ERGIC3 Endoplasmic reticulum-Golgi intermediate compartment protein 3, Homo sapiens (entries 1 to 227 of 681)

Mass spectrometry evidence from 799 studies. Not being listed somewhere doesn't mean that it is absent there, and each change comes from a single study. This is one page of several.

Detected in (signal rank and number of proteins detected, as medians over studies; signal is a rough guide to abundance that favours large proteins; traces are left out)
• sperm	no. 350 of 5000 (5 studies, 210 to 1300)
• head and neck squamous cell carcinoma tumor	no. 670 of 9200 (1 study)
• bone marrow plasma cells	no. 760 of 4900 (2 studies, 390 to 1100)
• Flp-In T-REx 293 cells	no. 1000 of 8300 (1 study)
• fibroblasts (Homo sapiens with Human betaherpesvirus 5)	no. 1100 of 6900 (1 study)
• hepatic stellate cells	no. 1000 of 6400 (1 study)
• T47D cells	no. 1100 of 5600 (5 studies, 860 to 2300)
• 3D bone model	no. 820 of 3300 (1 study)
• SKOV3-IP1 cells	no. 1100 of 6300 (1 study)
• SU.86.86 cells	no. 1300 of 7900 (1 study)
• pericytes (Homo sapiens with Severe acute respiratory syndrome coronavirus 2)	no. 1200 of 6500 (1 study)
• pericytes (Homo sapiens with Human immunodeficiency virus 1 with Severe acute respiratory syndrome coronavirus 2)	no. 1200 of 6500 (1 study)
• iPSC-derived cardioids	no. 1000 of 4600 (1 study)
• cultured cancer cells	no. 1400 of 8300 (1 study)
• OVCAR-3 cells	no. 1500 of 8700 (2 studies, 1400 to 1600)
• HMy2.C1R cells	no. 1400 of 7700 (1 study)
• blood	no. 930 of 3400 (1 study)
• KMS-34 cells	no. 1100 of 4700 (1 study)
• SK-MEL-28 cells	no. 1400 of 7000 (2 studies, 1300 to 1500)
• iPSC-derived macrophages	no. 1400 of 7200 (2 studies, 1100 to 1800)
• astrocytes (Homo sapiens with Human immunodeficiency virus 1 with Severe acute respiratory syndrome coronavirus 2)	no. 1300 of 5600 (1 study)
• PEO1 cells	no. 1300 of 6300 (1 study)
• NCI-H838 cells	no. 970 of 3100 (1 study)
• KCNR cells	no. 1600 of 8700 (1 study)
• astrocytes (Homo sapiens with Severe acute respiratory syndrome coronavirus 2)	no. 1300 of 5600 (1 study)
• LS1034 cells	no. 1600 of 7900 (1 study)
• telencephalic organoids	no. 1400 of 5900 (1 study)
• iPSC-derived astrocytes	no. 1500 of 6800 (4 studies, 910 to 3900)
• HLE-B3 cells	no. 1200 of 4600 (1 study)
• Calu-3 cells	no. 1600 of 7400 (2 studies, 1400 to 1700)
• A431 cells	no. 1600 of 7900 (3 studies, 1500 to 3600)
• HEK293A cells	no. 1200 of 4400 (1 study)
• cardiac organoids	no. 1300 of 5000 (2 studies, 330 to 2300)
• Mast97 cells	no. 1800 of 8700 (1 study)
• PC-3 cells	no. 1500 of 6400 (9 studies, middle half 1300 to 1800)
• EBC-1 cells	no. 1300 of 5000 (2 studies, 1200 to 1500)
• HFFF-TERT fibroblasts (Homo sapiens with human cytomegalovirus)	no. 1600 of 7300 (1 study)
• pericytes	no. 1600 of 6500 (1 study)
• NCI-H23 cells	no. 1400 of 5400 (2 studies, 1300 to 1500)
• HCC1937 cells	no. 1200 of 4100 (1 study)
• SaOS-2 cells	no. 1600 of 7000 (1 study)
• placenta barrier model	no. 1700 of 7000 (1 study)
• KM12SM cells	no. 1600 of 6700 (1 study)
• EA.hy926 cells	no. 1800 of 7900 (2 studies)
• astrocytes	no. 1500 of 5600 (1 study)
• liver sinusoidal endothelial cells	no. 1700 of 6800 (1 study)
• OV231 cells	no. 1800 of 7200 (1 study)
• KM12C cells	no. 1700 of 6800 (1 study)
• TT cells	no. 1900 of 8100 (1 study)
• MAST109 cells	no. 2000 of 8700 (1 study)
• BT-549 cells	no. 1800 of 7000 (3 studies, 770 to 1800)
• 293T cells	no. 1900 of 7600 (1 study)
• 293T cells (Homo sapiens with Severe acute respiratory syndrome coronavirus 2)	no. 1900 of 7600 (1 study)
• Calu-3 cells (Homo sapiens with Severe acute respiratory syndrome coronavirus 2)	no. 1900 of 7400 (4 studies, 1700 to 2800)
• JHOC-5 cells	no. 1800 of 6900 (2 studies, 1000 to 2600)
• brain microvascular endothelial cells	no. 1700 of 5900 (2 studies, 800 to 2600)
• ERα-CALUX cells	no. 1500 of 4700 (1 study)
• CD8+ CAR-T cells	no. 1800 of 6400 (1 study)
• LGG275 astrocytoma cells	no. 1600 of 5300 (1 study)
• pheochromocytoma cells	no. 1400 of 3600 (1 study)
• differentiated neurons	no. 1300 of 3200 (1 study)
• valve interstitial cells	no. 2000 of 7600 (1 study)
• liver spheroids	no. 1800 of 5900 (1 study)
• OECM-1 cells	no. 1900 of 6700 (1 study)
• RH36 cells	no. 1500 of 4300 (1 study)
• A673 cells	no. 1800 of 5900 (2 studies, 1400 to 2100)
• DAOY cells	no. 1800 of 5900 (2 studies, 520 to 3100)
• amniotic fluid cells	no. 1200 of 2700 (1 study)
• NCI-H929 cells	no. 2200 of 8500 (1 study)
• prostate cancer organoids	no. 2000 of 7100 (1 study)
• U-87 MG cells	no. 2000 of 7400 (3 studies, 1300 to 2700)
• N/TERT-1 keratinocytes	no. 1900 of 6900 (1 study)
• Huh7 cells (Homo sapiens with MERS coronavirus)	no. 1900 of 6900 (1 study)
• enteroids	no. 1900 of 6300 (1 study)
• HFFF2 cells	no. 1900 of 6700 (1 study)
• RCC4 cells	no. 1900 of 6300 (1 study)
• AMO-1 cells	no. 1700 of 5300 (1 study)
• bronchoalveolar lavage fluid	no. 1600 of 4600 (1 study)
• SW620 cells	no. 2000 of 6800 (3 studies, 1000 to 3500)
• HSMM-C3 cells	no. 1600 of 4100 (1 study)
• hTERT-BJ-5ta fibroblasts	no. 1200 of 2300 (1 study)
• CD4+ CAR-T cells	no. 1700 of 5100 (1 study)
• KYSE-270 cells	no. 2200 of 8300 (1 study)
• podocytes	no. 1300 of 2900 (1 study)
• glioblastoma cells	no. 2000 of 6700 (2 studies)
• HFFF-TERT fibroblasts (Homo sapiens with Vaccinia virus)	no. 2000 of 6900 (2 studies, 1500 to 2500)
• SK-OV-3 cells	no. 1700 of 4800 (3 studies, 1500 to 2000)
• metastatic pancreatic ductal adenocarcinoma tumor	no. 2000 of 7000 (1 study)
• prostate cancer cells	no. 2300 of 8400 (2 studies, 1600 to 2900)
• Ewing sarcoma cells	no. 2100 of 7300 (1 study)
• foreskin fibroblasts	no. 1800 of 5100 (2 studies, 1700 to 1900)
• bronchial epithelial cells	no. 1700 of 4600 (2 studies, 1500 to 1900)
• Huh7 cells (Homo sapiens with Severe acute respiratory syndrome coronavirus 2)	no. 1900 of 5900 (2 studies, 1600 to 2300)
• pleura	no. 1900 of 5500 (1 study)
• OMM2.3 cells	no. 1400 of 3300 (1 study)
• fibroblasts	no. 2100 of 7000 (4 studies, 1200 to 2400)
• RD cells	no. 2200 of 7700 (2 studies, 1200 to 3300)
• THP-1 macrophages	no. 1800 of 4900 (7 studies, 1200 to 2800)
• HFFF-TERT fibroblasts	no. 2100 of 6900 (2 studies, 1700 to 2500)
• pancreatic neuroendocrine neoplasm	no. 2100 of 7000 (1 study)
• H441 cells	no. 2200 of 7600 (3 studies, 1000 to 3600)
• THP-1 cells	no. 1900 of 5400 (14 studies, middle half 1200 to 2100)
• SEM cells	no. 2300 of 8100 (1 study)
• HFF-1 cells	no. 1900 of 5400 (3 studies, 1600 to 3700)
• BE(2)-C cells	no. 2200 of 7400 (1 study)
• K029A cells	no. 2100 of 6600 (1 study)
• Caco-2 cells	no. 1900 of 5200 (5 studies, 1200 to 2900)
• MM.1S cells	no. 2000 of 5900 (7 studies, 1000 to 4700)
• HPAF-II cells	no. 1800 of 4900 (1 study)
• granulosa cells	no. 1800 of 4600 (3 studies, 910 to 2300)
• hepatocytes	no. 1800 of 4800 (4 studies, 1300 to 2100)
• BPH1 cells	no. 1000 of 1600 (1 study)
• SeAx cells	no. 1600 of 3500 (1 study)
• SNU-C5 cells (Homo sapiens with Escherichia coli)	no. 2500 of 9100 (1 study)
• WM239A cells	no. 2200 of 7200 (1 study)
• cytotrophoblast progenitor cells	no. 1400 of 2900 (1 study)
• T24 cells	no. 2300 of 7700 (2 studies, 2000 to 2700)
• HT-1080 cells	no. 2200 of 6600 (4 studies, 1400 to 2900)
• kidney tubular epithelial cells	no. 2600 of 9200 (1 study)
• bone marrow mesenchymal stromal cells	no. 1900 of 4800 (2 studies, 1800 to 1900)
• HFF-1 cells (Homo sapiens with Human betaherpesvirus 5)	no. 1900 of 5100 (1 study)
• Huh7 cells (Homo sapiens with SARS coronavirus)	no. 2200 of 6500 (1 study)
• SNU-C5 cells	no. 2400 of 8000 (1 study)
• lymphoma cell lines	no. 2600 of 9100 (1 study)
• NB4 cells	no. 1900 of 4900 (2 studies)
• OVCAR-8 cells	no. 2200 of 6600 (1 study)
• NCI-H1568 cells	no. 2300 of 7200 (1 study)
• synovial fibroblasts	no. 2100 of 6000 (1 study)
• DKFZ-BT66 cells	no. 2100 of 5700 (1 study)
• thoracic aorta	no. 2300 of 6800 (1 study)
• exocrine pancreas	no. 2100 of 5800 (2 studies, 1200 to 3000)
• colorectal tumor	no. 2500 of 8000 (2 studies, 1900 to 3100)
• Merkel cell carcinoma xenograft tumor (Homo sapiens with Mus musculus)	no. 2900 of 11000 (1 study)
• bladder cancer cell lines	no. 2000 of 4900 (1 study)
• pancreatic stellate cells	no. 1800 of 4200 (1 study)
• HaCaT cells	no. 2600 of 8400 (3 studies, 2500 to 2700)
• CuFi-5 cells	no. 1700 of 3700 (1 study)
• proximal tubular epithelial cells	no. 2300 of 6400 (1 study)
• bone marrow mesenchymal stem cells	no. 2100 of 5500 (2 studies, 1400 to 2800)
• limbal epithelial stem cells	no. 1800 of 4100 (1 study)
• BT-20 cells	no. 2200 of 6000 (2 studies, 2100 to 2400)
• AGS cells	no. 2100 of 5300 (3 studies, 2000 to 2500)
• KM12L4a cells	no. 2100 of 5600 (1 study)
• VCaP cells	no. 2300 of 6300 (2 studies, 2100 to 2500)
• SNU-423 cells	no. 2300 of 6600 (1 study)
• EGI-1 cells	no. 2200 of 5800 (1 study)
• MFM223 and MDA-MB-231 cells	no. 2400 of 6900 (1 study)
• pancreatic cancer cells	no. 2200 of 5900 (2 studies, 1800 to 2600)
• bronchial epithelial cells (Homo sapiens with Severe acute respiratory syndrome-related coronavirus)	no. 2100 of 5400 (1 study)
• A549 cells (Homo sapiens with Influenza A virus)	no. 2700 of 8600 (3 studies, 1900 to 3400)
• microglia	no. 2500 of 7200 (1 study)
• NIH:OVCAR-3 cells	no. 2000 of 4900 (1 study)
• skin organoid epidermis	no. 2400 of 7100 (1 study)
• bile duct	no. 2000 of 4600 (1 study)
• ARPE-19 cells	no. 2400 of 6600 (2 studies, 2300 to 2400)
• SF188 cells	no. 1500 of 2800 (1 study)
• bronchial epithelial cells (Homo sapiens with Severe acute respiratory syndrome coronavirus 2)	no. 2100 of 5400 (1 study)
• A549-hACE2 cells	no. 2400 of 6700 (1 study)
• osteosarcoma cells	no. 2500 of 7100 (1 study)
• Ishikawa cells	no. 2200 of 5400 (2 studies, 2100 to 2200)
• midbrain organoids	no. 2300 of 6300 (1 study)
• T cells	no. 2100 of 5100 (3 studies, 1700 to 3500)
• A549-ACE2 cells (Homo sapiens with Severe acute respiratory syndrome-related coronavirus)	no. 2200 of 5700 (1 study)
• glioblastoma primary cells	no. 1700 of 3200 (1 study)
• cervical squamous cell carcinoma cells	no. 2400 of 6300 (1 study)
• SK-N-BE(2) cells	no. 2500 of 6800 (2 studies, 1500 to 3400)
• placental villi (Homo sapiens with Zika virus)	no. 1700 of 3200 (1 study)
• AC16 cells	no. 2400 of 6500 (2 studies, 1700 to 3100)
• A549-hACE2 cells (Homo sapiens with Severe acute respiratory syndrome coronavirus 2)	no. 2500 of 6700 (1 study)
• H1299 cells	no. 2600 of 7500 (2 studies, 1200 to 4000)
• RPMI-8226 cells	no. 2400 of 6200 (2 studies, 1500 to 3200)
• AML cells	no. 2400 of 6300 (2 studies, 1500 to 3300)
• fibroblasts (Homo sapiens with human cytomegalovirus)	no. 2500 of 6600 (1 study)
• osteoblasts	no. 2600 of 7100 (1 study)
• Capan-2 cells	no. 2100 of 4900 (1 study)
• neuroepithelial stem cells	no. 1700 of 3200 (1 study)
• SCC-25 cells	no. 1700 of 3300 (1 study)
• fibroblasts (Homo sapiens with Murine respirovirus)	no. 2600 of 7300 (1 study)
• PC-3 and PC-3M cells	no. 1600 of 2600 (1 study)
• PL-21 cells	no. 2300 of 5700 (1 study)
• HEK293 cells	no. 2600 of 7000 (33 studies, middle half 1800 to 3000)
• synovial membrane	no. 2600 of 7000 (1 study)
• neural stem cells	no. 2800 of 8400 (2 studies, 2200 to 3500)
• A549 cells	no. 2500 of 6700 (22 studies, middle half 2100 to 3000)
• nasal mucosa	no. 2000 of 4000 (1 study)
• gastric cancer cell lines	no. 2700 of 7500 (1 study)
• Hep3B2.1-7 cells	no. 2500 of 6600 (1 study)
• 451Lu cells	no. 2000 of 4000 (1 study)
• HFF-1 cells (Homo sapiens with Monkeypox virus)	no. 1700 of 3000 (1 study)
• patient-derived glioblastoma cells	no. 2000 of 4100 (1 study)
• Hs 578T cells	no. 2400 of 5800 (1 study)
• cardiac fibroblasts	no. 2000 of 3900 (1 study)
• MCF-7 cells	no. 2500 of 6400 (20 studies, middle half 2200 to 2800)
• mesangial cells	no. 2600 of 6800 (1 study)
• Caco-2 cells (Homo sapiens with Severe acute respiratory syndrome coronavirus 2)	no. 2200 of 5100 (4 studies, 1900 to 3200)
• PLB-985 cells	no. 2400 of 5900 (1 study)
• HFE145 cells	no. 1500 of 2400 (1 study)
• MNT-1 cells	no. 2400 of 5800 (2 studies, 1900 to 2900)
• LX-2 cells	no. 2700 of 7300 (2 studies, 2500 to 2900)
• neutrophils	no. 2200 of 5000 (1 study)
• U2OS cells	no. 2600 of 6600 (13 studies, middle half 2100 to 3500)
• intracellular in epithelial cells (Pseudomonas aeruginosa with Homo sapiens)	no. 2100 of 4200 (1 study)
• lung	no. 2700 of 7300 (4 studies, 2200 to 4400)
• craniopharyngioma	no. 2300 of 5300 (1 study)
• HD-MB03 cells	no. 2100 of 4300 (2 studies, 1600 to 2600)
• RPE1 cells	no. 2300 of 5100 (2 studies, 1900 to 2700)
• HEL cells	no. 2400 of 5500 (1 study)
• HaCaT cells (Homo sapiens with Human alphaherpesvirus 1)	no. 2400 of 5800 (1 study)
• JJN-3 cells	no. 2900 of 8400 (1 study)
• brain organoids (Homo sapiens with Oropouche virus)	no. 2300 of 5200 (1 study)
• dermal fibroblasts	no. 2400 of 5800 (7 studies, 950 to 3600)
• neural progenitor cells	no. 2700 of 7300 (3 studies, 2300 to 4500)
• blood outgrowth endothelial cells	no. 2900 of 8300 (1 study)
• SW480 cells	no. 2900 of 7900 (5 studies, 1600 to 3200)
• RKO cells	no. 2600 of 6500 (6 studies, 1900 to 3600)
• colorectal adenoma	no. 2300 of 5200 (2 studies, 1800 to 2900)
• HT-29 cells	no. 3000 of 8300 (4 studies, 1700 to 4000)
• intestinal epithelial cell monolayers	no. 2400 of 5500 (1 study)
• RC-K8 cells	no. 2900 of 7800 (1 study)
• cerebral organoids	no. 2800 of 7500 (3 studies, 2000 to 3500)
• BLM cells	no. 2900 of 7700 (1 study)
• OE19 cells	no. 1900 of 3200 (1 study)
• HMEC-1 cells	no. 1900 of 3300 (1 study)
• MCF7-TR cells	no. 1800 of 3100 (1 study)
• induced hepatocytes	no. 2500 of 5900 (1 study)
• HL-60 cells	no. 2500 of 5700 (3 studies, 2000 to 2500)
• placental villi	no. 1900 of 3200 (1 study)